# 5572725, 60S ribosomal protein L4, Aedes aegypti [Q1HQJ0]

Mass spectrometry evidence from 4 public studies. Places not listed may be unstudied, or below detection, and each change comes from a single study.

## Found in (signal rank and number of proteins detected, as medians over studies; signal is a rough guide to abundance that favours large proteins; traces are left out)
• midgut	no. 56 of 2900 (1 study)
• Aag-2 cells	no. 62 of 1400 (1 study)
• Aag-2 cells (Aedes aegypti with Chikungunya virus)	no. 69 of 1300 (1 study)
• embryo (Aedes aegypti with Wolbachia pipientis)	no. 79 of 1000 (1 study)
• larva	no. 100 of 860 (1 study)
• testis (Aedes aegypti with Wolbachia pipientis)	no. 280 of 2400 (1 study)
• adult female	no. 180 of 450 (1 study)

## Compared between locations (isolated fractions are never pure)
• Aedes aegypti; early embryo vs testis: 2x higher (n=3)